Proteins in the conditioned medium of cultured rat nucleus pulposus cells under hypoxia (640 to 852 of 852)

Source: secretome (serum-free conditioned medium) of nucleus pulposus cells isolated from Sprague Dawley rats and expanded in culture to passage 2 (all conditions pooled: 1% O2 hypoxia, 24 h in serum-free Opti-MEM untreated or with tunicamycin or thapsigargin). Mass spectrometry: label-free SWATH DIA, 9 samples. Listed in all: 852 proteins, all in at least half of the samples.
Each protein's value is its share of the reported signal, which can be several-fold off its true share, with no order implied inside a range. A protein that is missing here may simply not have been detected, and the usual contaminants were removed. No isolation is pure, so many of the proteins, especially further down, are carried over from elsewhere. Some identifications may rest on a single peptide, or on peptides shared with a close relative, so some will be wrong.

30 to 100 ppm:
symbol,protein id,description,known location
A1i3,P14046,Alpha-1-inhibitor 3,secreted
Aco1,Q63270,Cytoplasmic aconitate hydratase,cytoplasm and cytosol
Acp2,P20611,Lysosomal acid phosphatase,lysosome
Acy1a,Q6AYS7,Aminoacylase-1A,cytoplasm
Adh5,P12711,Alcohol dehydrogenase class-3,cytoplasm
Adissp,Q4KM45,Adipose-secreted signaling protein,secreted
Aifm1,Q9JM53,"Apoptosis-inducing factor 1, mitochondrial",mitochondrion and cytoplasm
Akr1b7,Q5RJP0,Aldo-keto reductase family 1 member B7,cytoplasm
Akr7a2,Q8CG45,Aflatoxin B1 aldehyde reductase member 2,mitochondrion and Golgi
Aldh7a1,Q64057,Alpha-aminoadipic semialdehyde dehydrogenase,cytoplasm and cytosol
Arf6,P62332,ADP-ribosylation factor 6,cytoplasm and cytosol
Arg1,P07824,Arginase-1,cytoplasm and cytoplasmic granule
Atp5f1b,P10719,"ATP synthase F(1) complex catalytic subunit beta, mitochondrial",mitochondrion
Atp6v1e1,Q6PCU2,V-type proton ATPase subunit E 1,apical cell membrane and cytoplasmic vesicle
Atrn,Q99J86,Attractin,cell membrane and secreted
Bag6,Q6MG49,Large proline-rich protein BAG6,cytoplasm and cytosol
Bpnt1,Q9Z1N4,"3'(2'),5'-bisphosphate nucleotidase 1",
Btd,Q5FVF9,Biotinidase,secreted and extracellular space
Bud31,O70454,Protein BUD31 homolog,nucleus
Cd81,Q62745,CD81 antigen,cell membrane and basolateral cell membrane
Chmp3,Q8CGS4,Charged multivesicular body protein 3,cytoplasm and cytosol
Clu,P05371,Clusterin,secreted and nucleus
Cnbp,P62634,CCHC-type zinc finger nucleic acid binding protein,nucleus and cytoplasm
Col12a1,P70560,Collagen alpha-1(XII) chain,secreted and extracellular space
Cops8,Q6P4Z9,COP9 signalosome complex subunit 8,cytoplasm and nucleus
Coro1b,O89046,Coronin-1B,cytoplasm and cytoskeleton
Cul3,B5DF89,Cullin-3,nucleus and Golgi
Cuta,Q6MGD0,Protein CutA,
Dbi,P11030,Acyl-CoA-binding protein,endoplasmic reticulum and Golgi
Dcps,Q8K4F7,m7GpppX diphosphatase,cytoplasm and nucleus
Dctn4,Q9QUR2,Dynactin subunit 4,cytoplasm and cytoskeleton
Dnaja1,P63036,DnaJ homolog subfamily A member 1,membrane and cytoplasm
Dnaja2,O35824,DnaJ homolog subfamily A member 2,membrane
Dnajc10,Q498R3,DnaJ homolog subfamily C member 10,endoplasmic reticulum
Eif3e,Q641X8,Eukaryotic translation initiation factor 3 subunit E,cytoplasm and nucleus
Eif3g,Q5RK09,Eukaryotic translation initiation factor 3 subunit G,cytoplasm and nucleus
Eif3j,A0JPM9,Eukaryotic translation initiation factor 3 subunit J,cytoplasm
Eif4a3,Q3B8Q2,Eukaryotic initiation factor 4A-III,nucleus and cytoplasm
Eif4e,P63074,Eukaryotic translation initiation factor 4E,cytoplasm and p-body
Elavl1,B5DF91,ELAV-like protein 1,cytoplasm and nucleus
Fam3c,Q810F4,Protein FAM3C,secreted and cytoplasmic vesicle
Fau,P62864,Small ribosomal subunit protein eS30,
Fen1,Q5XIP6,Flap endonuclease 1,nucleus and nucleolus
Fmod,P50609,Fibromodulin,secreted and extracellular space
Gale,P18645,UDP-glucose 4-epimerase,
Gipc1,Q9Z254,PDZ domain-containing protein GIPC1,cytoplasm and membrane
Gnb1,P54311,Guanine nucleotide-binding protein G(I)/G(S)/G(T) subunit beta-1,
Gorasp2,Q9R064,Golgi reassembly-stacking protein 2,Golgi and endoplasmic reticulum
Grb2,P62994,Growth factor receptor-bound protein 2,nucleus and cytoplasm
Gstm5,Q9Z1B2,Glutathione S-transferase Mu 5,cytoplasm
H2az1,P0C0S7,Histone H2A.Z,nucleus and chromosome
Hadh,Q9WVK7,"Hydroxyacyl-coenzyme A dehydrogenase, mitochondrial",mitochondrion
Hibadh,P29266,"3-hydroxyisobutyrate dehydrogenase, mitochondrial",mitochondrion
Hmgcs1,P17425,"Hydroxymethylglutaryl-CoA synthase, cytoplasmic",cytoplasm
Hnrnpa3,Q6URK4,Heterogeneous nuclear ribonucleoprotein A3,nucleus
Hnrnph2,Q6AY09,Heterogeneous nuclear ribonucleoprotein H2,nucleus and nucleoplasm
Hnrnpl,F1LQ48,Heterogeneous nuclear ribonucleoprotein L,nucleus and nucleoplasm
Hspbp1,Q6IMX7,Hsp70-binding protein 1,
Iah1,Q711G3,Isoamyl acetate-hydrolyzing esterase 1 homolog,
Il1rl1,Q62611,Interleukin-1 receptor-like 1,cell membrane and secreted
Inhba,P18331,Inhibin beta A chain,secreted
Kpna1,P83953,Importin subunit alpha-5,cytoplasm and nucleus
Ldlr,P35952,Low-density lipoprotein receptor,cell membrane and membrane
Lgmn,Q9R0J8,Legumain,lysosome
Lima1,F1LR10,LIM domain and actin-binding protein 1,cytoplasm and cell junction
Loxl2,B5DF27,Lysyl oxidase homolog 2,secreted and extracellular space
Map1a,P34926,Microtubule-associated protein 1A,cytoplasm and cytoskeleton
Map1lc3b,Q62625,Microtubule-associated protein 1 light chain 3 beta,cytoplasmic vesicle and autophagosome membrane
Masp1,Q8CHN8,Mannan-binding lectin serine protease 1,secreted
Mob1a,Q3T1J9,MOB kinase activator 1A,
Mrc2,Q4TU93,C-type mannose receptor 2,cell membrane
Mtpn,P62775,Myotrophin,cytoplasm and nucleus
Mvd,Q62967,Diphosphomevalonate decarboxylase,cytoplasm
Mvp,Q62667,Major vault protein,cytoplasm and nucleus
Myg1,Q641W2,MYG1 exonuclease,nucleus and nucleoplasm
Necap1,P69682,Adaptin ear-binding coat-associated protein 1,cytoplasmic vesicle and clathrin-coated vesicle membrane
Nexn,Q9Z2J4,Nexilin,cytoplasm and cytoskeleton
Nmt1,Q8K1Q0,Glycylpeptide N-tetradecanoyltransferase 1,cytoplasm and cytosol
Nsfl1c,O35987,NSFL1 cofactor p47,nucleus and Golgi
Pacsin2,Q9QY17,Protein kinase C and casein kinase substrate in neurons 2 protein,cytoplasm and cytoskeleton
Pafah1b3,O35263,Platelet-activating factor acetylhydrolase IB subunit alpha1,cytoplasm
Pak1,P35465,Serine/threonine-protein kinase PAK 1,cytoplasm and cell junction
Pdcd10,Q6NX65,Programmed cell death protein 10,cytoplasm and Golgi
Pdcl3,Q4KLJ8,Phosducin-like protein 3,cytoplasm and perinuclear region
Pdlim4,P36202,PDZ and LIM domain protein 4,cytoplasm and cytoskeleton
Pfdn2,B0BN18,Prefoldin subunit 2,nucleus and cytoplasm
Picalm,O55012,Phosphatidylinositol-binding clathrin assembly protein,cell membrane and membrane
Pir,Q5M827,Pirin,nucleus and cytoplasm
Pitpnb,P53812,Phosphatidylinositol transfer protein beta isoform,Golgi and endoplasmic reticulum
Plcd1,P10688,"1-phosphatidylinositol 4,5-bisphosphate phosphodiesterase delta-1",
Ppm1g,F1LNI5,Protein phosphatase 1G,cytoplasm and membrane
Ppme1,Q4FZT2,Protein phosphatase methylesterase 1,
Ppp4c,Q5BJ92,Serine/threonine-protein phosphatase 4 catalytic subunit,cytoplasm and nucleus
Prkacb,P68182,cAMP-dependent protein kinase catalytic subunit beta,cytoplasm and cell membrane
Prkar2a,P12368,cAMP-dependent protein kinase type II-alpha regulatory subunit,cytoplasm and cell membrane
Psmd9,Q9WTV5,26S proteasome non-ATPase regulatory subunit 9,
Pxn,Q66H76,Paxillin,cytoplasm and cytoskeleton
Rab14,P61107,Ras-related protein Rab-14,recycling endosome and early endosome membrane
Rab1b,P10536,Ras-related protein Rab-1B,cytoplasm and membrane
Rab4b,P51146,Ras-related protein Rab-4B,cell membrane and early endosome membrane
Rbm8a,Q27W01,RNA-binding protein 8A,nucleus and cytoplasm
Rpl21,P20280,Large ribosomal subunit protein eL21,cytoplasm and cytosol
Rps15,P62845,Small ribosomal subunit protein uS19,cytoplasm
Rps25,P62853,Small ribosomal subunit protein eS25,cytoplasm
Rras,D3Z8L7,Ras-related protein R-Ras,cell membrane
Sar1b,Q5HZY2,Small COPII coat GTPase SAR1B,endoplasmic reticulum and Golgi
Selenof,Q923V8,Selenoprotein F,endoplasmic reticulum
Septin5,Q9JJM9,Septin-5,cytoplasm and cytoskeleton
Skp1,Q6PEC4,S-phase kinase-associated protein 1,
Slk,O08815,STE20-like serine/threonine-protein kinase,cytoplasm
Snx3,Q5U211,Sorting nexin-3,early endosome and cytoplasmic vesicle
Sorbs2,O35413,Sorbin and SH3 domain-containing protein 2,cytoplasm and perinuclear region
Stxbp1,P61765,Syntaxin-binding protein 1,cytoplasm and cytosol
Sugt1,B0BN85,Protein SGT1 homolog,cytoplasm and nucleus
Tjp1,A0A0G2K2P5,Tight junction protein ZO-1,cell membrane and cell junction
Txn,P11232,Thioredoxin,nucleus and cytoplasm
Txndc12,Q498E0,Thioredoxin domain-containing protein 12,endoplasmic reticulum
Uba5,Q5M7A4,Ubiquitin-like modifier-activating enzyme 5,cytoplasm and nucleus
Ubr4,Q2TL32,E3 ubiquitin-protein ligase UBR4,cytoplasm and cytoskeleton
Uchl3,Q91Y78,Ubiquitin carboxyl-terminal hydrolase isozyme L3,cytoplasm
Ufc1,Q6BBI8,Ubiquitin-fold modifier-conjugating enzyme 1,
Wdr77,Q4QR85,Methylosome protein WDR77,nucleus and cytoplasm

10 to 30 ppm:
gene,protein id,protein name,known location
Acp1,P41498,Low molecular weight phosphotyrosine protein phosphatase,cytoplasm
Arl1,P61212,ADP-ribosylation factor-like protein 1,Golgi and membrane
Banf1,Q9R1T1,Barrier-to-autointegration factor,nucleus and chromosome
Brox,Q4V8K5,BRO1 domain-containing protein BROX,nucleus
C1qbp,O35796,"Complement component 1 Q subcomponent-binding protein, mitochondrial",mitochondrion and nucleus
Cav1,P41350,Caveolin-1,Golgi and cell membrane
Ccs,Q9JK72,Copper chaperone for superoxide dismutase,cytoplasm
Cd44,P26051,CD44 antigen,cell membrane and cell projection
Commd3,Q6P9U3,COMM domain-containing protein 3,cytoplasm and nucleus
Comt,P22734,Catechol O-methyltransferase,cytoplasm and cell membrane
Cotl1,B0BNA5,Coactosin-like protein,cytoplasm and cytoskeleton
Crip2,P36201,Cysteine-rich protein 2,
Csf1,Q8JZQ0,Macrophage colony-stimulating factor 1,cell membrane and secreted
Cstb,P01041,Cystatin-B,cytoplasm
Cul5,Q9JJ31,Cullin-5,nucleus
Drap1,A0JPP1,Dr1-associated corepressor,nucleus
Dynlrb1,P62628,Dynein light chain roadblock-type 1,cytoplasm and cytoskeleton
Enoph1,Q5PPH0,Enolase-phosphatase E1,cytoplasm and nucleus
Fahd1,Q6AYQ8,"Oxaloacetate tautomerase FAHD1, mitochondrial",mitochondrion and cytoplasm
Fam136a,B0BN94,Protein FAM136A,
Fis1,P84817,Mitochondrial fission 1 protein,mitochondrion and peroxisome
Gfpt1,P82808,Glutamine--fructose-6-phosphate aminotransferase [isomerizing] 1,
Gmfb,Q63228,Glia maturation factor beta,
Grpel1,P97576,"GrpE protein homolog 1, mitochondrial",mitochondrion
Gstm1,P04905,Glutathione S-transferase Mu 1,cytoplasm
Gstt2,P30713,Glutathione S-transferase theta-2,cytoplasm and cytosol
Hmox1,P06762,Heme oxygenase 1,endoplasmic reticulum
Hpcal1,P62749,Hippocalcin-like protein 1,membrane
Hsd17b10,O70351,3-hydroxyacyl-CoA dehydrogenase type-2,mitochondrion
Hyal1,Q76HN1,Hyaluronidase-1,secreted and lysosome
Idh3a,Q99NA5,"Isocitrate dehydrogenase [NAD] subunit alpha, mitochondrial",mitochondrion
Itga7,Q63258,Integrin alpha-7,membrane
Itm2b,Q5XIE8,Integral membrane protein 2B,Golgi and cell membrane
Jag1,Q63722,Protein jagged-1,membrane and cell membrane
Kdelr2,Q5U305,ER lumen protein-retaining receptor 2,endoplasmic reticulum and Golgi
Khsrp,Q99PF5,Far upstream element-binding protein 2,nucleus and cytoplasm
Lamtor3,Q5U204,Ragulator complex protein LAMTOR3,late endosome membrane
Lancl1,Q9QX69,Glutathione S-transferase LANCL1,cytoplasm and cell membrane
Lgals3bp,O70513,Galectin-3-binding protein,secreted and extracellular space
Lipa,Q64194,Lysosomal acid lipase/cholesteryl ester hydrolase,lysosome
Lypla1,P70470,Acyl-protein thioesterase 1,cytoplasm and cell membrane
Mapk14,P70618,Mitogen-activated protein kinase 14,cytoplasm and nucleus
Mat2b,Q5U2R0,Methionine adenosyltransferase 2 subunit beta,
Mcts1,Q4G009,Malignant T-cell-amplified sequence 1,cytoplasm
Nes,P21263,Nestin,
Nif3l1,Q4V7D6,NIF3-like protein 1,cytoplasm and nucleus
Nploc4,Q9ES54,Nuclear protein localization protein 4 homolog,cytoplasm and cytosol
Nrp2,O35276,Neuropilin-2,membrane
Nudt5,Q6AY63,ADP-sugar pyrophosphatase,nucleus
Ostf1,Q6P686,Osteoclast-stimulating factor 1,cytoplasm
Pak2,Q64303,Serine/threonine-protein kinase PAK 2,cytoplasm and nucleus
Pcyox1,Q99ML5,Prenylcysteine oxidase 1,lysosome
Pip4k2a,Q9R0I8,Phosphatidylinositol 5-phosphate 4-kinase type-2 alpha,cell membrane and nucleus
Pofut1,Q6EV70,GDP-fucose protein O-fucosyltransferase 1,endoplasmic reticulum
Ppil3,Q812D3,Peptidyl-prolyl cis-trans isomerase-like 3,
Ppp6c,Q64620,Serine/threonine-protein phosphatase 6 catalytic subunit,mitochondrion and cytoplasm
Ppt1,P45479,Palmitoyl-protein thioesterase 1,lysosome and secreted
Prnp,P13852,Major prion protein,cell membrane and Golgi
Psme1,Q63797,Proteasome activator complex subunit 1,
Psme2,Q63798,Proteasome activator complex subunit 2,
Pycr3,Q5PQJ6,Pyrroline-5-carboxylate reductase 3,cytoplasm
Rpl35,P17078,Large ribosomal subunit protein uL29,cytoplasm
Rpl36a,P83883,Large ribosomal subunit protein eL42,cytoplasm
Rpl37a,P61515,Large ribosomal subunit protein eL43,cytoplasm
Rpl8,P62919,Large ribosomal subunit protein uL2,cytoplasm
Rps20,P60868,Small ribosomal subunit protein uS10,cytoplasm
Rps29,P62275,Small ribosomal subunit protein uS14,cytoplasm and cytosol
Sdcbp,Q9JI92,Syntenin-1,cell junction and focal adhesion
Serbp1,Q6AXS5,SERPINE1 mRNA-binding protein 1,cytoplasm and nucleus
Snrnp200,F1LNJ2,U5 small nuclear ribonucleoprotein 200 kDa helicase,nucleus
Sod3,Q08420,Extracellular superoxide dismutase [Cu-Zn],secreted and extracellular space
Sumo3,Q5XIF4,Small ubiquitin-related modifier 3,cytoplasm and nucleus
Tkfc,Q4KLZ6,Triokinase/FMN cyclase,
Tmed2,Q63524,Transmembrane emp24 domain-containing protein 2,cytoplasmic vesicle membrane and cytoplasmic vesicle
Vamp7,Q9JHW5,Vesicle-associated membrane protein 7,cytoplasmic vesicle and secretory vesicle membrane
Vapa,Q9Z270,Vesicle-associated membrane protein-associated protein A,endoplasmic reticulum and cell membrane
Vps25,P0C0A1,Vacuolar protein-sorting-associated protein 25,cytoplasm and endosome membrane
Vps45,O08700,Vacuolar protein sorting-associated protein 45,Golgi and endosome membrane
Wnk1,Q9JIH7,Serine/threonine-protein kinase WNK1,cytoplasm and nucleus
Ykt6,Q5EGY4,Synaptobrevin homolog YKT6,cytoplasm and cytosol

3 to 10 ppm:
gene,accession,name,known location
Acat1,P17764,"Acetyl-CoA acetyltransferase, mitochondrial",mitochondrion
Anxa6,P48037,Annexin A6,cytoplasm and melanosome
Cops3,Q68FW9,COP9 signalosome complex subunit 3,cytoplasm and nucleus
Fah,P25093,Fumarylacetoacetase,
Pea15,Q5U318,Astrocytic phosphoprotein PEA-15,cytoplasm
Prkag1,P80385,5'-AMP-activated protein kinase subunit gamma-1,
Rbm3,Q925G0,RNA-binding protein 3,nucleus and cytoplasm
Sarnp,Q498U4,SAP domain-containing ribonucleoprotein,nucleus
Srsf2,Q6PDU1,Serine/arginine-rich splicing factor 2,nucleus
Svep1,P0C6B8,"Sushi, von Willebrand factor type A, EGF and pentraxin domain-containing protein 1",secreted and nucleus

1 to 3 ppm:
gene,accession,description,known location
Reep5,B2RZ37,Receptor expression-enhancing protein 5,endoplasmic reticulum and sarcoplasmic reticulum membrane